Title: HPRT1 Hypoxanthine-guanine phosphoribosyltransferase in Macaca fascicularis [Q6LDD9]

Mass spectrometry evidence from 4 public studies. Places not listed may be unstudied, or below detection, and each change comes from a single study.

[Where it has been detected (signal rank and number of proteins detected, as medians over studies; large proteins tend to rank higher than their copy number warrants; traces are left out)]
cerebral cortex — no. 440 of 5300 (1 study)
spinal cord — no. 850 of 5200 (1 study)
sperm — no. 470 of 1500 (1 study)
liver — no. 2400 of 4300 (1 study)

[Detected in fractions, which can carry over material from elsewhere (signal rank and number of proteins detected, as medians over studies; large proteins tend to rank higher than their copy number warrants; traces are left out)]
cerebral cortex, synaptosomes — no. 220 of 7900 (1 study)